## TCDM_14369 (Ubiquitin) in Trypanosoma cruzi

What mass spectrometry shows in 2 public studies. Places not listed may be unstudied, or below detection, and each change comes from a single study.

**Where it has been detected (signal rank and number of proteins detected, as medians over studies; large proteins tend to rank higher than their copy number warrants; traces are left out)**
• cultured cells: no. 1200 of 3400 (2 studies, 1200 to 1300)
• cultured cells (Trypanosoma cruzi with Rattus norvegicus): no. 1500 of 3100 (1 study)

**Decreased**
• Trypanosoma cruzi Sylvio X10 metacyclic trypomastigotes purified from culture vs Trypanosoma cruzi Sylvio X10 epimastigotes from axenic culture; metacyclic trypomastigotes vs epimastigotes: 1.6-fold (n=4)
• Trypanosoma cruzi Sylvio X10 cell culture-derived trypomastigotes from infected H9-C2 cardiomyocyte cultures vs Trypanosoma cruzi Sylvio X10 epimastigotes from axenic culture; cell-derived trypomastigotes vs epimastigotes: 1.9-fold (n=4)